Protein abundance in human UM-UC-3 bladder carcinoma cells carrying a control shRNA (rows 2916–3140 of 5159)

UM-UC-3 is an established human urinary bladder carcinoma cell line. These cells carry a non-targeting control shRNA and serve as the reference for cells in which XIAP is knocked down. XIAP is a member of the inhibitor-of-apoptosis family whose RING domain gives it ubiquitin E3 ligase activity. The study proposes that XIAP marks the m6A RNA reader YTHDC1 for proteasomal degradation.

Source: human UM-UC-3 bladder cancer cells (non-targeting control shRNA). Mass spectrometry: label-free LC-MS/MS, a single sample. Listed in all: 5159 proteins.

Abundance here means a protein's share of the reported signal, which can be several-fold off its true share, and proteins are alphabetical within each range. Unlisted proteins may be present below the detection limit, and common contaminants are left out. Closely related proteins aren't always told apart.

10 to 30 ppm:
AAR2; AARS2; AATF; ABRAXAS2; ABT1; ACOT13; ACSS2; ACYP1; ADISSP; ADPGK; AEBP2; AK3; ALG13; ANKRD17; AP1S1; ARFGAP3; ARHGEF7; ARIH2; ARMC8; ATF1.
ATPAF1; BABAM1; BACC1; BCAR1; BCS1L; C8orf82; CCDC43; CD2BP2; CDKAL1; CDKN2AIP; CGAS; CHLSN; CHM; CHST14; CISD1; CNOT2; COPS8; COX20; CPNE2; CRLF3.
CTDP1; CTSA; CTSC; CWC22; DAXX; DCP1A; DCTN5; DCUN1D4; DDI2; DDRGK1; DDX12P; DDX49; DDX55; DHODH; DIAPH3; DNAJC5; DPH1; DUSP3; DYNLT1; EEFSEC.
EMC10; EMC4; EMC8; ERAL1; ETS1; FAHD2A; FBXO30; FDX1; FECH; FMNL3; FN1; FSD1; FUT8; FYTTD1; GADD45GIP1; GCDH; GCSH; GEMIN6; GIGYF2; GLRX.
GLT8D1; GOLM1; GOLPH3; GSTK1; HAGH; HAUS8; HDHD2; HEATR5B; HERC2; HNRNPLL; HS2ST1; INCENP; INTS9; KHDC4; KIF2A; KIN; L3HYPDH; LCLAT1; LGALS3BP; LRRC14.
LRWD1; LSM14A; LYSMD2; MAD1L1; MAGT1; MCUB; MEAK7; MED19; MEN1; MICU1; MINPP1; MKLN1; MOB4; MPI; MRPL16; MRPL21; MRPL43; MRPL48; MRPL50; MRPL58.
MRPS15; MRPS18A; MRRF; MSRA; NABP2; NCBP2; NDUFA4; NDUFAF2; NDUFB5; NDUFS5; NECAP2; NELFE; NENF; NFIB; NUBP1; NUDT15; ORC3; ORC4; PARP4; PBRM1.
PCYOX1; PELO; PEX14; PEX5; PGGT1B; PHF3; PIK3R4; PIP4K2A; PML; PNPLA6; POLE; PPFIBP1; PPP2R5E; PREPL; PRKRA; PRNP; PRORP; PRPSAP1; PTP4A2; PYCR1.
PYROXD1; QTRT2; RAB3GAP2; RAI14; RARS2; RB1CC1; RDH13; RHOG; RHOT2; RNF14; ROMO1; RPF1; RPP40; RPRD2; RRAGC; RRM2B; RRP8; SBNO1; SDCBP; SETD3.
SHMT1; SIRT1; SLC25A12; SLC30A7; SLC4A2; SLC7A6OS; SMAP1; SMG8; SMIM12; SNX17; SNX7; SORL1; SSU72; STAM2; SUPT4H1; SURF2; SYNGR2; TAX1BP3; TCEAL4; TCF25.
TERF2IP; THYN1; TIMMDC1; TMA16; TMEM11; TMEM209; TMEM256; TMEM30A; TRIM16; TRMT2B; UBASH3B; UBQLN4; USP4; UTP3; VIPAS39; VPS51; WAC; WARS2; WDFY1; WDR33.
WWC1; ZBTB10; ZC3HAV1L; ZC3HC1; ZNF787.